# Ubiquitin-conjugating enzyme E2 J2 (UBE2J2), Homo sapiens [Q8N2K1]

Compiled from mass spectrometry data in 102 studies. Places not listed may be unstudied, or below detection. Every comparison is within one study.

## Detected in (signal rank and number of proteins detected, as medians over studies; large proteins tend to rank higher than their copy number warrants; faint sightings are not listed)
Flp-In T-REx 293 cells  no. 2600 of 8300 (1 study)
OV231 cells  no. 2700 of 7200 (1 study)
OVCAR-3 cells  no. 2900 of 7300 (1 study)
K029A cells  no. 2700 of 6300 (1 study)
PC-3 cells  no. 3100 of 7700 (2 studies, 2100 to 4100)
PSN1 cells  no. 3500 of 8900 (1 study)
CD4+ T cells  no. 3300 of 7700 (1 study)
germinal vesicle oocytes  no. 3200 of 6000 (1 study)
embryonic stem cells  no. 3800 of 8400 (2 studies, 3000 to 4700)
22Rv1 cells  no. 3400 of 6100 (2 studies, 1700 to 5000)
LNCaP cells  no. 4200 of 8800 (1 study)
Huh7 cells  no. 3900 of 7600 (3 studies, 3700 to 6300)
JJN-3 cells  no. 4300 of 8400 (1 study)
Huh7 cells (Homo sapiens with Severe acute respiratory syndrome coronavirus 2)  no. 4100 of 7600 (1 study)
DAOY cells  no. 4000 of 7000 (1 study)
293T cells  no. 4300 of 7600 (1 study)
IMR-90 cells  no. 4300 of 7500 (1 study)
NCI-H929 cells  no. 4600 of 8500 (1 study)
293T cells (Homo sapiens with Severe acute respiratory syndrome coronavirus 2)  no. 4400 of 7600 (1 study)
HFFF-TERT fibroblasts (Homo sapiens with human cytomegalovirus)  no. 3900 of 5800 (1 study)
K562 cells  no. 4400 of 7600 (4 studies, 3700 to 5100)
induced pluripotent stem cells  no. 4500 of 7900 (3 studies, 4200 to 5400)
fibroblasts (Homo sapiens with Human betaherpesvirus 5)  no. 4200 of 6900 (1 study)
blastocyst  no. 3900 of 5800 (1 study)
PANC-1 cells  no. 4300 of 6800 (2 studies, 3900 to 4700)
differentiated neural progenitor cells  no. 4000 of 5900 (1 study)
HMC3 cells  no. 4700 of 8100 (2 studies, 4300 to 5000)
iPSC-derived macrophages  no. 5000 of 9100 (1 study)
iPSC-derived dopaminergic neurons  no. 4900 of 8800 (1 study)
GP2d cells  no. 4100 of 6200 (1 study)
SUM159PT cells  no. 4500 of 7200 (1 study)
KYSE-270 cells  no. 4900 of 8300 (1 study)
OV81.2 cells  no. 4600 of 7200 (1 study)
A673 cells  no. 4300 of 6300 (1 study)
1321N1 cells  no. 5600 of 11000 (1 study)
leukemic stem/progenitor cells  no. 4800 of 7800 (1 study)
cholangiocytes  no. 4700 of 7500 (1 study)
LPS141 cells  no. 4500 of 6600 (1 study)
SaOS-2 cells  no. 4700 of 7000 (1 study)
HAP1 cells  no. 4700 of 7100 (3 studies, 4300 to 4800)
MCF7 cells  no. 4900 of 7500 (2 studies, 4200 to 5600)
osteosarcoma cells  no. 4800 of 7100 (1 study)
MDA-MB-468 cells  no. 4700 of 6700 (1 study)
MD55A3 cells  no. 5000 of 7700 (1 study)
bone marrow mesenchymal stem cells  no. 4900 of 7100 (1 study)
SH-SY5Y cells  no. 5300 of 8400 (3 studies, 4000 to 5800)
HEK293 cells  no. 5400 of 8500 (10 studies, middle half 4800 to 5900)
SK-N-BE(2) cells  no. 5100 of 7600 (1 study)
T-REx-293 cells  no. 5600 of 8900 (1 study)
1BR3-hTERT cells  no. 5100 of 7400 (1 study)
microglia  no. 5000 of 7200 (1 study)
mobilized peripheral blood CD34+ cells  no. 5400 of 8300 (1 study)
MEG-01 cells  no. 5100 of 7400 (1 study)
MIA PaCa-2 cells  no. 5600 of 8600 (1 study)
MDA-MB-231 cells  no. 5400 of 7900 (2 studies, 4400 to 6400)
MV4-11 cells  no. 5600 of 8400 (2 studies, 4600 to 6500)
SU.86.86 cells  no. 5400 of 7900 (1 study)
NCI-H660 cells  no. 6000 of 9500 (1 study)
SW480 cells  no. 5800 of 8800 (2 studies, 5500 to 6000)
HEK293T cells  no. 5800 of 8500 (3 studies, 2900 to 6100)
iPSC-derived cardiomyocytes  no. 7000 of 11000 (1 study)
HCT116 cells  no. 6600 of 9700 (2 studies, 6000 to 7300)

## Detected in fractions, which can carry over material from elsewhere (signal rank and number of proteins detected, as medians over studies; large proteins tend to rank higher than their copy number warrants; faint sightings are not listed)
HEK293T cells, REEP5-positive ER membrane vesicles  no. 700 of 3700 (1 study)

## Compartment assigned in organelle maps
endoplasmic reticulum, including peroxisome  HCC827 cells, NCI-H322 cells
endoplasmic reticulum  HEK293 cells

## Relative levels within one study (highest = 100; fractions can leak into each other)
autonomic ganglia cancer cell lines 100, bone cancer cell lines 77, liver cancer cell lines 73, soft tissue cancer cell lines 70, down to large intestine cancer cell lines 39
BT-549 cells 100, HCC1187 cells 74, SK-BR-3 cells 63, HCC70 cells 61, down to HCC1569 cells 43
fractions of HEK293T cells: REEP5-positive ER membrane vesicles 100, microsomes 11, whole 3

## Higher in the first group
EBV infection (2 days) vs uninfected — primary B cells isolated from human peripheral blood and cultured — 1.8× (n=3)
Sendai virus (8 h) vs uninfected — human fibroblast cells — 1.3× (n=2)
L444P GCase overexpression vs empty vector — human Flp-In T-REx HEK293 cells inducibly expressing V5-FLAG-tagged GCase or empty vector — 1.5× (n=2)
MG132 (from 2 h after infection) vs no MG132, in vaccinia virus infection at 12 h — human HFFF-TERT fibroblasts — 1.5× (n=3)
day 4 of differentiation vs day 0 iPSCs — human Ff-I01 iPSCs differentiated into hepatocyte-like cells in 2D culture — 1.6× (n=2)
day 7 of differentiation vs day 0 iPSCs — human Ff-I01 iPSCs differentiated into hepatocyte-like cells in 2D culture — 2.3× (n=3)
day 9 of differentiation vs day 0 iPSCs — human Ff-I01 iPSCs differentiated into hepatocyte-like cells in 2D culture — 2.1× (n=3)
day 11 of differentiation vs day 0 iPSCs — human Ff-I01 iPSCs differentiated into hepatocyte-like cells in 2D culture — 2.5× (n=3); this study has 3 more such comparisons
palbociclib alone (enlarged) vs palbociclib plus Torin1 for 6 days — human RPE1 cells arrested in G1 with palbociclib — 1.4× (n=3)
retinoic acid in 10% FBS for 6 days vs undifferentiated — human SH-SY5Y neuroblastoma cells — 1.8× (n=3)
TBXT-inhibiting DARPin D4 vs control DARPin E3_5, both with non-targeting sgRNA — human UM-Chor1 chordoma cells expressing Cas9 — 1.9× (n=3)

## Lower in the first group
BRAF-inhibitor-resistant A375R vs parental A375, both DMSO-treated — BRAF-inhibitor-resistant human A375R melanoma cells selected with PLX4032 vs human A375 melanoma cells — 1.5× (n=4)
SARS-CoV-2 infection (24 h) vs mock — human Calu-3 cells — 1.4× (n=3)
Torin vs DMSO — cultured human cells (FamC set) — 1.8× (n=4)
Torin vs DMSO — cultured human cells (FamB set) — 1.5× (n=4)
14 days of differentiation (PBS) vs undifferentiated — human neural stem cells differentiated in culture for 14 days vs human neural stem cells in culture — 2.4× (n=3)
embryoid body differentiation vs undifferentiated stem cells — embryoid bodies differentiated from human HS980 embryonic stem cells vs human HS980 embryonic stem cells — 1.4× (n=3)
auxin-induced UPF1 depletion (15 h) vs DMSO — human HCT116 cells with auxin-inducible degron-tagged UPF1 — 1.9× (n=5)
auxin-induced UPF1 depletion (18 h) vs DMSO — human HCT116 cells with auxin-inducible degron-tagged UPF1 — 2.2× (n=5)
auxin-induced UPF1 depletion (24 h) vs DMSO — human HCT116 cells with auxin-inducible degron-tagged UPF1 — 3.3× (n=4)
BI03058451 (1 µM, 24 h) vs DMSO — human HEK293 cells — 1.9× (n=3)
cycloheximide (100 µg/ml, 24 h) vs DMSO — human HEK293 cells — 1.7× (n=3)
CC-885 (1 µM, 24 h) vs DMSO — human HEK293 cells — 1.8× (n=3)
MVA infection (18 h) vs mock-infected — human HFFF-TERT telomerase-immortalised foreskin fibroblasts — 1.9× (n=2)
MVA infection with cytosine arabinoside (18 h) vs mock-infected — human HFFF-TERT telomerase-immortalised foreskin fibroblasts — 1.6× (n=2)
Torin2 (24 h) vs DMSO — human HMC3 microglial cells — 2.5× (n=3)
MERS-CoV infection (24 h) vs mock — human Huh7 hepatoma cells — 1.7× (n=3)
day 1 vs day 0 of neuronal differentiation — H9 human embryonic stem cells differentiating into induced neurons by NGN2 induction — 1.5× (n=2)
day 2 vs day 0 of neuronal differentiation — H9 human embryonic stem cells differentiating into induced neurons by NGN2 induction — 1.5× (n=2)
day 4 vs day 0 of neuronal differentiation — H9 human embryonic stem cells differentiating into induced neurons by NGN2 induction — 2.1× (n=2)
day 6 vs day 0 of neuronal differentiation — H9 human embryonic stem cells differentiating into induced neurons by NGN2 induction — 2.4× (n=2); this study has 3 more such comparisons
day 10 of neuronal differentiation vs undifferentiated iPSCs — human KOLF2.1J iPSCs differentiated into neurons in culture — 2.3× (n=5)
LNCaP prostate cancer cells vs benign RWPE-1 cells, both in MEM — human LNCaP prostate cancer cells vs human RWPE-1 benign prostate epithelial cells — quantified only in RWPE-1 MEM (n=3)
compound T (48 h) vs DMSO — human LNCaP cells — 1.7× (n=3)
RMC-7977 (168 h) vs DMSO — human PANC-1 pancreatic cancer cells — 1.6× (n=3)
SW620 vs SW480 cells — human SW620 colorectal adenocarcinoma cells vs human SW480 colorectal adenocarcinoma cells — 1.4× (n=3)

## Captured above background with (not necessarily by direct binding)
ubiquitin pull-down vs empty beads — Strep-Tactin pull-downs from human HEK293T cell lysate — quantified only in ubiquitin (n=3)
TurboID-CSN5 with biotin vs without biotin — streptavidin pull-downs from human RPMI8226 cells expressing TurboID-CSN5 — quantified only in biotin (n=3)
ubiquitin bait vs empty beads — affinity enrichments from human SH-SY5Y cell extracts — quantified only in Ub (n=3)

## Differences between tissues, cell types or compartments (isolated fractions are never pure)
membrane/organelle fraction vs cytosol, resting cells — Homo sapiens CD4+ T cells — 5× higher (n=3)
microsomes vs cell lysate — human HEK293T cells expressing cleavable epitope-tagged REEP5 — 2.9× higher (n=3)